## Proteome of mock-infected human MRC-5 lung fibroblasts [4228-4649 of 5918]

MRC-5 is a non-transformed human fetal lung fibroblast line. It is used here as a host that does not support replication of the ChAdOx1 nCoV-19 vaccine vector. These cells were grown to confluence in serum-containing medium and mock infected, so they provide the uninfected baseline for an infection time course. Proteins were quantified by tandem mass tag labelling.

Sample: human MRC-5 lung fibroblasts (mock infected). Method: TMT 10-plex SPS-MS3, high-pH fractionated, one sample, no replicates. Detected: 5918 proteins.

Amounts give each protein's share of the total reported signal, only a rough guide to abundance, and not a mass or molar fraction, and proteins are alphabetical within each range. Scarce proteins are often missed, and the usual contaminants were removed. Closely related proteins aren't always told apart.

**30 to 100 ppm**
AFF4 (AF4/FMR2 family member 4); ALDH3B1 (Aldehyde dehydrogenase family 3 member B1); C5orf22 (UPF0489 protein C5orf22); C6orf47 (Uncharacterized protein C6orf47); CAMK4 (Calcium/calmodulin-dependent protein kinase type IV); CASP8 (Caspase-8); CEPT1 (Choline/ethanolaminephosphotransferase 1); CHSY1 (Chondroitin sulfate synthase 1); COMMD2 (COMM domain-containing protein 2); COX15 (Heme A synthase COX15); CPSF4 (Cleavage and polyadenylation specificity factor subunit 4); CYP2U1 (Cytochrome P450 2U1); DCAKD (Dephospho-CoA kinase domain-containing protein); DHX37 (Probable ATP-dependent RNA helicase DHX37); DIAPH3 (Protein diaphanous homolog 3); DNAJC9 (DnaJ homolog subfamily C member 9); ENTPD5 (Nucleoside diphosphate phosphatase ENTPD5); FBXL8 (F-box/LRR-repeat protein 8); FBXO30 (F-box only protein 30); FBXO38 (F-box only protein 38); GALNT4 (Polypeptide N-acetylgalactosaminyltransferase 4); GALT (Galactose-1-phosphate uridylyltransferase); GCAT (2-amino-3-ketobutyrate coenzyme A ligase, mitochondrial); GLMP (Glycosylated lysosomal membrane protein); H3-7 (Histone H3-7); HDAC5 (Histone deacetylase 5).
HMCES (Abasic site processing protein HMCES); HMGN5 (High mobility group nucleosome-binding domain-containing protein 5); INHBA (Inhibin beta A chain); INTS5 (Integrator complex subunit 5); ISG15 (Ubiquitin-like protein ISG15); KLHDC4 (Kelch domain-containing protein 4); KMT2A (Histone-lysine N-methyltransferase 2A); KTI12 (Protein KTI12 homolog); LEO1 (RNA polymerase-associated protein LEO1); MED4 (Mediator of RNA polymerase II transcription subunit 4); MIB1 (E3 ubiquitin-protein ligase MIB1); MRPL43 (Large ribosomal subunit protein mL43); MRPS18B (Small ribosomal subunit protein mS40); MTA3 (Metastasis-associated protein MTA3); MTHFD2 (Bifunctional methylenetetrahydrofolate dehydrogenase/cyclohydrolase, mitochondrial); NCBP2 (Nuclear cap-binding protein subunit 2); NKRF (NF-kappa-B-repressing factor); PAIP2 (Polyadenylate-binding protein-interacting protein 2); PHYH (Phytanoyl-CoA dioxygenase, peroxisomal); PPP2CA (Serine/threonine-protein phosphatase 2A catalytic subunit alpha isoform); PRKAG2 (5'-AMP-activated protein kinase subunit gamma-2); PRMT9 (Protein arginine N-methyltransferase 9); PROCR (Endothelial protein C receptor); RCN3 (Reticulocalbin-3); RNF2 (E3 ubiquitin-protein ligase RING2); RWDD2B (RWD domain-containing protein 2B).
SLC25A46 (Mitochondrial outer membrane protein SLC25A46); SYTL2 (Synaptotagmin-like protein 2); TEX2 (Testis-expressed protein 2); TPST2 (Protein-tyrosine sulfotransferase 2); TRAPPC10 (Trafficking protein particle complex subunit 10); TSC22D4 (TSC22 domain family protein 4); TXN2 (Thioredoxin, mitochondrial); UXT (Protein UXT); VEZF1 (Vascular endothelial zinc finger 1); VRK2 (Serine/threonine-protein kinase VRK2); XRCC4 (DNA repair protein XRCC4); XYLB (Xylulose kinase); ZC3HAV1L (Zinc finger CCCH-type antiviral protein 1-like).

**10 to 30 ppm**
ABCA1 (Phospholipid-transporting ATPase ABCA1); ABCC3 (ATP-binding cassette sub-family C member 3); ACAD10 (Acyl-CoA dehydrogenase family member 10); ACTA1 (Actin, alpha skeletal muscle); ADAM15 (Disintegrin and metalloproteinase domain-containing protein 15); ADAM23 (Disintegrin and metalloproteinase domain-containing protein 23); AEBP1 (Adipocyte enhancer-binding protein 1); ALG13 (UDP-N-acetylglucosamine transferase subunit ALG13); AMFR (E3 ubiquitin-protein ligase AMFR); ANGEL2 (Protein angel homolog 2); ARHGAP29 (Rho GTPase-activating protein 29); ARMC10 (Armadillo repeat-containing protein 10); ATG101 (Autophagy-related protein 101); ATG2B (Autophagy-related protein 2 homolog B); ATL2 (Atlastin-2); ATN1 (Atrophin-1); ATP6V1G1 (V-type proton ATPase subunit G 1).
B3GALT6 (Beta-1,3-galactosyltransferase 6); B3GAT3 (Galactosylgalactosylxylosylprotein 3-beta-glucuronosyltransferase 3); B3GNT9 (UDP-GlcNAc:betaGal beta-1,3-N-acetylglucosaminyltransferase 9); B4GALT1 (Beta-1,4-galactosyltransferase 1); BBS2 (BBSome complex member BBS2); BCKDK (Branched-chain alpha-ketoacid dehydrogenase kinase); BICD1 (Protein bicaudal D homolog 1); BLOC1S2 (Biogenesis of lysosome-related organelles complex 1 subunit 2); BMPER (BMP-binding endothelial regulator protein); BNC2 (Zinc finger protein basonuclin-2); BNIP3L (BCL2/adenovirus E1B 19 kDa protein-interacting protein 3-like); BRCC3 (Lys-63-specific deubiquitinase BRCC36); C18orf32 (UPF0729 protein C18orf32); C1orf50 (Uncharacterized protein C1orf50); C1orf52 (UPF0690 protein C1orf52); C2orf49 (Ashwin); C6orf120 (UPF0669 protein C6orf120).
C6orf89 (Bombesin receptor-activated protein C6orf89); CCDC91 (Coiled-coil domain-containing protein 91); CCNT1 (Cyclin-T1); CCNY (Cyclin-Y); CD320 (CD320 antigen); CD4 (T-cell surface glycoprotein CD4); CDC37L1 (Hsp90 co-chaperone Cdc37-like 1); CDCP1 (CUB domain-containing protein 1); CDK6 (Cyclin-dependent kinase 6); CDK9 (Cyclin-dependent kinase 9); CEP152 (Centrosomal protein of 152 kDa); CHD5 (Chromodomain-helicase-DNA-binding protein 5); CHM (Rab proteins geranylgeranyltransferase component A 1); CHMP6 (Charged multivesicular body protein 6); CHURC1 (Protein Churchill); CISD1 (CDGSH iron-sulfur domain-containing protein 1); CISD3 (CDGSH iron-sulfur domain-containing protein 3, mitochondrial).
CLIP3 (CAP-Gly domain-containing linker protein 3); CMC1 (COX assembly mitochondrial protein homolog); CNOT4 (CCR4-NOT transcription complex subunit 4); CNST (Consortin); COA7 (Cytochrome c oxidase assembly factor 7); COL7A1 (Collagen alpha-1(VII) chain); CPEB2 (Cytoplasmic polyadenylation element-binding protein 2); CPED1 (Cadherin-like and PC-esterase domain-containing protein 1); CPNE7 (Copine-7); CRLF3 (Cytokine receptor-like factor 3); CROCC (Rootletin); CTBS (Di-N-acetylchitobiase); CWC22 (Pre-mRNA-splicing factor CWC22 homolog); CYRIA (CYFIP-related Rac1 interactor A); DCTPP1 (dCTP pyrophosphatase 1); DCUN1D3 (DCN1-like protein 3); DDX28 (Probable ATP-dependent RNA helicase DDX28).
DERL1 (Derlin-1); DGKZ (Diacylglycerol kinase zeta); DHODH (Dihydroorotate dehydrogenase (quinone), mitochondrial); DHPS (Deoxyhypusine synthase); DHRSX (Polyprenol dehydrogenase); DMD (Dystrophin); DOP1B (Protein DOP1B); DPAGT1 (UDP-N-acetylglucosamine--dolichyl-phosphate N-acetylglucosaminephosphotransferase); DSE (Dermatan-sulfate epimerase); ECD (Protein ecdysoneless homolog); ECSIT (Evolutionarily conserved signaling intermediate in Toll pathway, mitochondrial); EDEM2 (ER degradation-enhancing alpha-mannosidase-like protein 2); EHMT1 (Histone-lysine N-methyltransferase EHMT1); EPB41 (Protein 4.1); ERC2 (ERC protein 2); ERO1B (ERO1-like protein beta); FABP3 (Fatty acid-binding protein, heart).
FAM210B (Protein FAM210B, mitochondrial); FAM234A (Protein FAM234A); FARP2 (FERM, ARHGEF and pleckstrin domain-containing protein 2); FBXO21 (F-box only protein 21); FBXO3 (F-box only protein 3); FERRY3 (Ferry endosomal RAB5 effector complex subunit 3); FKRP (Ribitol 5-phosphate transferase FKRP); FNTB (Protein farnesyltransferase subunit beta); FOXF2 (Forkhead box protein F2); FRMD8 (FERM domain-containing protein 8); FSD1 (Fibronectin type III and SPRY domain-containing protein 1); FZD2 (Frizzled-2); GAR1 (H/ACA ribonucleoprotein complex subunit 1); GATAD2A (Transcriptional repressor p66-alpha); GCSH (Glycine cleavage system H protein, mitochondrial); GFPT2 (Glutamine--fructose-6-phosphate aminotransferase [isomerizing] 2); GGA3 (ADP-ribosylation factor-binding protein GGA3).
GHDC (GH3 domain-containing protein); GLIPR1 (Glioma pathogenesis-related protein 1); GLT8D2 (Glycosyltransferase 8 domain-containing protein 2); GMIP (GEM-interacting protein); GNAI1 (Guanine nucleotide-binding protein G(i) subunit alpha-1); GNPTG (N-acetylglucosamine-1-phosphotransferase subunit gamma); GOLGA7 (Golgin subfamily A member 7); GORAB (RAB6-interacting golgin); GRWD1 (Glutamate-rich WD repeat-containing protein 1); GTF2B (Transcription initiation factor IIB); H-INV:HIT000292931; H1-10 (Histone H1.10); H2AC21 (Histone H2A type 2-B); H2AX (Histone H2AX); HACL1 (2-hydroxyacyl-CoA lyase 1); HEATR6 (HEAT repeat-containing protein 6); HGSNAT (Heparan-alpha-glucosaminide N-acetyltransferase).
HMCN1 (Hemicentin-1); HPS6 (BLOC-2 complex member HPS6); IDH3G (Isocitrate dehydrogenase [NAD] subunit gamma, mitochondrial); IDUA (Alpha-L-iduronidase); IFT25 (Intraflagellar transport protein 25 homolog); IGF2 (Insulin-like growth factor 2); INTS11 (Integrator complex subunit 11); IRF2BP2 (Interferon regulatory factor 2-binding protein 2); ISOC2 (Isochorismatase domain-containing protein 2); ITPRIPL2 (Inositol 1,4,5-trisphosphate receptor-interacting protein-like 2); JMY (Junction-mediating and -regulatory protein); KBTBD4 (Kelch repeat and BTB domain-containing protein 4); KCMF1 (E3 ubiquitin-protein ligase KCMF1); KCNAB2 (Voltage-gated potassium channel subunit beta-2); KCTD21 (BTB/POZ domain-containing protein KCTD21); KEAP1 (Kelch-like ECH-associated protein 1); KHDRBS3 (KH domain-containing, RNA-binding, signal transduction-associated protein 3).
KIAA0930 (Uncharacterized protein KIAA0930); KIAA1191 (Putative monooxygenase p33MONOX); KIF15 (Kinesin-like protein KIF15); KLHL4 (Kelch-like protein 4); KRT8 (Keratin, type II cytoskeletal 8); LMBRD2 (G-protein coupled receptor-associated protein LMBRD2); LPCAT4 (Lysophospholipid acyltransferase LPCAT4); LRRC1 (Leucine-rich repeat-containing protein 1); LRRC20 (Leucine-rich repeat-containing protein 20); LYSMD2 (LysM and putative peptidoglycan-binding domain-containing protein 2); MAGED4 (Melanoma-associated antigen D4); MANBAL (Protein MANBAL); MAP3K11 (Mitogen-activated protein kinase kinase kinase 11); MAP4K3 (Mitogen-activated protein kinase kinase kinase kinase 3); MAPK12 (Mitogen-activated protein kinase 12); MBD1 (Methyl-CpG-binding domain protein 1); MCC (Colorectal mutant cancer protein).
MCCC1 (Methylcrotonoyl-CoA carboxylase subunit alpha, mitochondrial); MCEE (Methylmalonyl-CoA epimerase, mitochondrial); MCUR1 (Mitochondrial calcium uniporter regulator 1); MDC1 (Mediator of DNA damage checkpoint protein 1); MECR (Enoyl-[acyl-carrier-protein] reductase, mitochondrial); MED16 (Mediator of RNA polymerase II transcription subunit 16); MEIS1 (Homeobox protein Meis1); METTL1 (tRNA (guanine-N(7)-)-methyltransferase); MIB2 (E3 ubiquitin-protein ligase MIB2); MLST8 (Target of rapamycin complex subunit LST8); MNAT1 (CDK-activating kinase assembly factor MAT1); MRPL48 (Large ribosomal subunit protein mL48); MRPL52 (Large ribosomal subunit protein mL52); MRPS16 (Small ribosomal subunit protein bS16m); MRPS2 (Small ribosomal subunit protein uS2m); MRPS21 (Small ribosomal subunit protein bS21m); MT1E (Metallothionein-1E).
MTIF2 (Translation initiation factor IF-2, mitochondrial); MTM1 (Myotubularin); MTPAP (Poly(A) RNA polymerase, mitochondrial); MYH1 (Myosin-1); MYL9 (Myosin regulatory light polypeptide 9); NAA38 (N-alpha-acetyltransferase 38, NatC auxiliary subunit); NAA40 (N-alpha-acetyltransferase 40); NAB2 (NGFI-A-binding protein 2); NAGPA (N-acetylglucosamine-1-phosphodiester alpha-N-acetylglucosaminidase); NANP (N-acylneuraminate-9-phosphatase); NARS2 (Asparaginyl-tRNA synthetase); NCBP3 (Nuclear cap-binding protein subunit 3); NCK2 (Cytoplasmic protein NCK2); NCOA2 (Nuclear receptor coactivator 2); NCOR2 (Nuclear receptor corepressor 2); NDN (Necdin); NDUFB9 (NADH dehydrogenase [ubiquinone] 1 beta subcomplex subunit 9).
NEGR1 (Neuronal growth regulator 1); NIP7 (60S ribosome subunit biogenesis protein NIP7 homolog); NLE1 (Notchless protein homolog 1); NOB1 (RNA-binding protein NOB1); NOC4L (Nucleolar complex protein 4 homolog); NOCT (Nocturnin); NOP53 (Ribosome biogenesis protein NOP53); NPR1 (Atrial natriuretic peptide receptor 1); NUDT1 (Oxidized purine nucleoside triphosphate hydrolase); NUDT19 (Acyl-coenzyme A diphosphatase NUDT19); NUF2 (Kinetochore protein Nuf2); NUP43 (Nucleoporin Nup43); OSBPL11 (Oxysterol-binding protein-related protein 11); PAFAH2 (Platelet-activating factor acetylhydrolase 2, cytoplasmic); PANK2 (Pantothenate kinase 2, mitochondrial); PAXBP1 (PAX3- and PAX7-binding protein 1); PBRM1 (Protein polybromo-1).
PDE6D (Retinal rod rhodopsin-sensitive cGMP 3',5'-cyclic phosphodiesterase subunit delta); PDF (Peptide deformylase, mitochondrial); PDLIM3 (PDZ and LIM domain protein 3); PDZD11 (PDZ domain-containing protein 11); PEX1 (Peroxisomal ATPase PEX1); PGBD1 (PiggyBac transposable element-derived protein 1); PHYHD1 (Phytanoyl-CoA dioxygenase domain-containing protein 1); PIK3IP1 (Phosphoinositide-3-kinase-interacting protein 1); PIP4K2A (Phosphatidylinositol 5-phosphate 4-kinase type-2 alpha); PIP4P1 (Type 1 phosphatidylinositol 4,5-bisphosphate 4-phosphatase); PITPNM1 (Membrane-associated phosphatidylinositol transfer protein 1); PKLR (Pyruvate kinase PKLR); PLD2 (Phospholipase D2); PNISR (Arginine/serine-rich protein PNISR); POLR2D (DNA-directed RNA polymerase II subunit RPB4); POLR2H (DNA-directed RNA polymerases I, II, and III subunit RPABC3); POLR3A (DNA-directed RNA polymerase III subunit RPC1).
POLR3C (DNA-directed RNA polymerase III subunit RPC3); POP4 (Ribonuclease P protein subunit p29); PPP1R37 (Protein phosphatase 1 regulatory subunit 37); PRMT7 (Protein arginine N-methyltransferase 7); PRSS23 (Serine protease 23); PSMD4 (26S proteasome non-ATPase regulatory subunit 4); PTPMT1 (Phosphatidylglycerophosphatase and protein-tyrosine phosphatase 1); PTRH1 (Peptidyl-tRNA hydrolase); PUM2 (Pumilio homolog 2); PWP2 (Periodic tryptophan protein 2 homolog); R3HDM1 (R3H domain-containing protein 1); RAB11A (Ras-related protein Rab-11A); RAB2B (Ras-related protein Rab-2B); RAB3D (Ras-related protein Rab-3D); RABL2B (Rab-like protein 2B); RASAL2 (Ras GTPase-activating protein nGAP); RASSF8 (Ras association domain-containing protein 8).
RBMS1 (RNA-binding motif, single-stranded-interacting protein 1); RCL1 (RNA 3'-terminal phosphate cyclase-like protein); RETREG2 (Reticulophagy regulator 2); RFK (Riboflavin kinase); RHBDD3 (Rhomboid domain-containing protein 3); RICTOR (Rapamycin-insensitive companion of mTOR); RNASEL (2-5A-dependent ribonuclease); RPL26L1 (Ribosomal protein uL24-like); RPRD1A (Regulation of nuclear pre-mRNA domain-containing protein 1A); RPS19BP1 (Active regulator of SIRT1); RPS6KA4 (Ribosomal protein S6 kinase alpha-4); RPS6KB1 (Ribosomal protein S6 kinase beta-1); RTN1 (Reticulon-1); SAMTOR (S-adenosylmethionine sensor upstream of mTORC1); SAV1 (Protein salvador homolog 1); SBNO1 (Protein strawberry notch homolog 1); SC5D (Lathosterol oxidase).
SCAF1 (Splicing factor, arginine/serine-rich 19); SCARB1 (Scavenger receptor class B member 1); SDE2 (Splicing regulator SDE2); SESN2 (Sestrin-2); SGSM3 (Small G protein signaling modulator 3); SH2D5 (SH2 domain-containing protein 5); SHARPIN (Sharpin); SIPA1L3 (Signal-induced proliferation-associated 1-like protein 3); SIRT1 (NAD-dependent protein deacetylase sirtuin-1); SLC30A6 (Zinc transporter 6); SLC35D1 (Nucleotide sugar transporter SLC35D1); SLC35F6 (Solute carrier family 35 member F6); SLC38A5 (Sodium-coupled neutral amino acid transporter 5); SLC4A2 (Anion exchange protein 2); SLC66A2 (Solute carrier family 66 member 2); SLC7A14 (Solute carrier family 7 member 14); SMARCAD1 (SWI/SNF-related matrix-associated actin-dependent regulator of chromatin subfamily A containing DEAD/H box 1).
SMARCAL1 (SWI/SNF-related matrix-associated actin-dependent regulator of chromatin subfamily A-like protein 1); SMIM15 (Small integral membrane protein 15); SMYD2 (N-lysine methyltransferase SMYD2); SNTB1 (Beta-1-syntrophin); SNUPN (Snurportin-1); SP140L (Nuclear body protein SP140-like protein); SPATA18 (Mitochondria-eating protein); SPC24 (Kinetochore protein Spc24); SPTY2D1 (Protein SPT2 homolog); SS18 (Protein SSXT); STAG1 (Cohesin subunit SA-1); STARD7 (StAR-related lipid transfer protein 7, mitochondrial); STK11 (Serine/threonine-protein kinase STK11); STOML1 (Stomatin-like protein 1); STX8 (Syntaxin-8); SUZ12 (Polycomb protein SUZ12); TAF10 (Transcription initiation factor TFIID subunit 10).
TAF7 (Transcription initiation factor TFIID subunit 7); TAOK2 (Serine/threonine-protein kinase TAO2); TARBP2 (RISC-loading complex subunit TARBP2); TBC1D4 (TBC1 domain family member 4); TEK (Angiopoietin-1 receptor); TFB1M (Dimethyladenosine transferase 1, mitochondrial); TGFB2 (Transforming growth factor beta-2 proprotein); TIMM10B (Mitochondrial import inner membrane translocase subunit Tim10 B); TIMM23 (Mitochondrial import inner membrane translocase subunit Tim23); TK1 (Thymidine kinase, cytosolic); TMEM120B (Transmembrane protein 120B); TMEM132A (Transmembrane protein 132A); TMEM135 (Transmembrane protein 135); TMEM176B (Transmembrane protein 176B); TMEM184B (Transmembrane protein 184B); TMEM19 (Transmembrane protein 19); TMEM237 (Transmembrane protein 237).
TNFAIP8 (Tumor necrosis factor alpha-induced protein 8); TP53RK (EKC/KEOPS complex subunit TP53RK); TPM2 (Tropomyosin beta chain); TPPP3 (Tubulin polymerization-promoting protein family member 3); TPRKB (EKC/KEOPS complex subunit TPRKB); TRMT112 (Multifunctional methyltransferase subunit TRM112-like protein); TSPAN14 (Tetraspanin-14); TSPAN31 (Tetraspanin-31); TTC5 (Tetratricopeptide repeat protein 5); TTC7B (Tetratricopeptide repeat protein 7B); TTPAL (Alpha-tocopherol transfer protein-like); TTYH3 (Protein tweety homolog 3); TUBGCP3 (Gamma-tubulin complex component 3); TUSC3 (Dolichyl-diphosphooligosaccharide--protein glycosyltransferase subunit TUSC3); TYW1 (S-adenosyl-L-methionine-dependent tRNA 4-demethylwyosine synthase TYW1); UBE2E1 (Ubiquitin-conjugating enzyme E2 E1); UBE2J1 (Ubiquitin-conjugating enzyme E2 J1).
UBR7 (Putative E3 ubiquitin-protein ligase UBR7); UNK (RING finger protein unkempt homolog); USP27X (Ubiquitin carboxyl-terminal hydrolase 27); USP33 (Ubiquitin carboxyl-terminal hydrolase 33); VAMP3 (Vesicle-associated membrane protein 3); VAMP4 (Vesicle-associated membrane protein 4); VEZT (Vezatin); VMA21 (Vacuolar ATPase assembly integral membrane protein VMA21); VPS37B (Vacuolar protein sorting-associated protein 37B); VRK1 (Serine/threonine-protein kinase VRK1); WASF3 (Actin-binding protein WASF3); WDR46 (WD repeat-containing protein 46); WDR54 (WD repeat-containing protein 54); WDR55 (WD repeat-containing protein 55); WDR70 (WD repeat-containing protein 70); WDR74 (WD repeat-containing protein 74); WWC1 (Protein KIBRA).
WWC3 (Protein WWC3); YIPF4 (Protein YIPF4); YPEL5 (Protein yippee-like 5); YRDC (Threonylcarbamoyl-AMP synthase); ZBTB38 (Zinc finger and BTB domain-containing protein 38); ZC3HC1 (Zinc finger C3HC-type protein 1); ZDHHC17 (Palmitoyltransferase ZDHHC17); ZFAND5 (AN1-type zinc finger protein 5); ZFAND6 (AN1-type zinc finger protein 6); ZFP36L2 (mRNA decay activator protein ZFP36L2); ZFP91 (E3 ubiquitin-protein ligase ZFP91); ZFYVE21 (Zinc finger FYVE domain-containing protein 21); ZMYM4 (Zinc finger MYM-type protein 4); ZNF417 (Zinc finger protein 417); ZNF512 (Zinc finger protein 512); ZNF512B (Zinc finger protein 512B); ZNF516 (Zinc finger protein 516).